PAGE5 (P antigen family member 5) in Homo sapiens

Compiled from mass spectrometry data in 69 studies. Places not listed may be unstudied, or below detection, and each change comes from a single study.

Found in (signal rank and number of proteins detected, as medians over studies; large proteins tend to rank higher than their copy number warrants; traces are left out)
• OPM-2 cells [no. 250 of 8100 (1 study)]
• NCI-H929 cells [no. 260 of 8500 (1 study)]
• A375R cells [no. 440 of 5600 (1 study)]
• QH cells [no. 380 of 3500 (1 study)]
• 1BR3-hTERT cells [no. 620 of 7400 (1 study)]
• K562 cells [no. 640 of 7000 (12 studies, middle half 440 to 1100)]
• MelJuso cells [no. 500 of 3400 (1 study)]
• 1321N1 cells [no. 960 of 11000 (1 study)]
• A375 cells [no. 730 of 5600 (14 studies, middle half 370 to 1800)]
• DAOY cells [no. 950 of 5900 (2 studies, 420 to 1500)]
• SUM159PT cells [no. 1100 of 6000 (4 studies, 330 to 2800)]
• T2 cells [no. 1200 of 4700 (1 study)]
• JJN-3 cells [no. 1800 of 8400 (1 study)]
• SK-BR-3 cells [no. 1100 of 3200 (1 study)]
• pancreatic stellate cells [no. 1300 of 4200 (1 study)]
• LP-1 cells [no. 1900 of 8100 (1 study)]
• HT-1080 cells [no. 2000 of 8200 (3 studies, 1200 to 2300)]
• melanoma tumor [no. 1200 of 2700 (1 study)]
• ABC-1 cells [no. 1300 of 3300 (1 study)]
• K029A cells [no. 2000 of 6300 (1 study)]
• SU-DIPGXIII cells [no. 1400 of 2600 (1 study)]
• OVSAHO cells [no. 2400 of 5000 (1 study)]
• testis [no. 2600 of 5700 (1 study)]
• RPMI 8226 cells [no. 2600 of 4900 (1 study)]
• breast [no. 3700 of 5900 (1 study)]
• bone marrow plasma cells [no. 3900 of 5900 (1 study)]
• SK-MEL-28 cells [no. 5300 of 11000 (1 study)]
• TT cells [no. 4700 of 8100 (1 study)]
• MDA-MB-231 cells [no. 4700 of 7700 (5 studies, 1700 to 5400)]
• HCT116 cells [no. 5600 of 9900 (2 studies)]
• melanoma cells [no. 4900 of 7400 (1 study)]
• WM239A cells [no. 4800 of 7200 (1 study)]
• Huh7 cells [no. 7000 of 11000 (1 study)]
• HEK293 cells [no. 7400 of 11000 (1 study)]

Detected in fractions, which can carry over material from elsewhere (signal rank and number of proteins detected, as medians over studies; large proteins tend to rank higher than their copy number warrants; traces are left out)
• MDA-MB-231 cells, perchloric acid-soluble fraction [no. 47 of 540 (1 study)]
• UL3 cells, acid-soluble proteins [no. 64 of 340 (1 study)]
• neuroblastoma xenograft, plasma membrane [no. 560 of 4400 (1 study)]

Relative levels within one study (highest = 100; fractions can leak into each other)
• MDA-MB-157 cells 100, HCC1143 cells 26, SUM149PT cells 25, CAL-51 cells 20, down to MCF7 cells 15
• A375 cells 100, RPMI-7951 cells 6, G-361 cells 1, SK-MEL-3 cells 1, down to SK-MEL-1 cells 1
• KARPAS-45 cells 100, PEER cells 92, CCRF-CEM cells 57, COG-LL-317 cells 55, down to COG-LL-402h cells 3
• U266 cells extracellular vesicles 100, H929 cells extracellular vesicles 1

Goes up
• BRAF-inhibitor-resistant human A375R melanoma cells selected with PLX4032 vs human A375 melanoma cells; BRAF-inhibitor-resistant A375R vs parental A375, both DMSO-treated: 1.6-fold (n=4)
• human ASC/TERT1 adipose-derived mesenchymal stem cells carrying an empty vector; osteogenic induction for 14 days vs growth medium (day 0), mock control cells: 2.9-fold (n=3)
• human ASC/TERT1 adipose-derived mesenchymal stem cells carrying a control shRNA vector; osteogenic induction for 14 days vs growth medium (day 0), control shRNA cells: 2.5-fold (n=3)
• human K029A melanoma cells; chronic BRAF-inhibitor resistant vs parental, both DMSO-treated: 2.4-fold (n=3)
• human MCF10A cells; TGF-β1 (10 days) vs untreated: 1.4-fold (n=2)

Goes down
• human A375 melanoma cells; CR-1-31-B (10 nM, 36 h) vs DMSO: 1.5-fold (n=4)
• human K029A melanoma cells; pitavastatin plus GGPP vs pitavastatin alone, in BRAF-inhibitor resistant cells: 1.3-fold (n=3)
• human K562 cells stably transduced with a lentiviral vector; LIN28A overexpression vs empty vector: 2.3-fold (n=3)
• human NCI-H510 small cell lung cancer cells with doxycycline-inducible ONECUT2; ONECUT2 induction with doxycycline vs uninduced: 1.7-fold (n=4)

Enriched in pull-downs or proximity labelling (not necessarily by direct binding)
• BioID proximity-labelled proteins from human T-REx HEK293 cells; NS4B BioID vs negative control: 4.3-fold (n=4)

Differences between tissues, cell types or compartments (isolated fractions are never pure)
• Homo sapiens; KURAMOCHI vs OVSAHO cells: quantified only in OVSAHO (n=6)